Acyl-CoA species and 5-methyltetrahydrofolate in proliferating human fibroblasts from mitochondrial disease controls

This targeted LC-MS panel measured coenzyme A, several of its thioesters and 5-methyltetrahydrofolate in skin fibroblasts growing under standard conditions. The cells come from patients with mitochondrial diseases other than succinyl-CoA ligase deficiency and served as disease controls in a study of SUCLA2 mutations. Acyl-CoAs carry acyl groups between pathways such as the TCA cycle, fatty acid synthesis and sterol synthesis.

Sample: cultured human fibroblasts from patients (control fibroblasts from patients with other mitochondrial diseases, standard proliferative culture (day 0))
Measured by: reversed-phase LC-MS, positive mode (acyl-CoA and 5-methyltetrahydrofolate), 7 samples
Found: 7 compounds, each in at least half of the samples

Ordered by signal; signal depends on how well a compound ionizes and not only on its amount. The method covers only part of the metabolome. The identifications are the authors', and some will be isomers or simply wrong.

compound	found in
Acetyl-CoA	7/7
Hydroxymethylglutaryl-CoA	7/7
Succinyl-CoA	7/7
Coenzyme A	7/7
Malonyl-CoA	7/7
5-Methyltetrahydrofolate	7/7
Propionyl-CoA	6/7

Acetyl-CoA gives the largest signal, with HMG-CoA, succinyl-CoA, free coenzyme A and malonyl-CoA well below it and propionyl-CoA the weakest. Because each compound ionizes differently, these peak areas show relative signal rather than true molar amounts.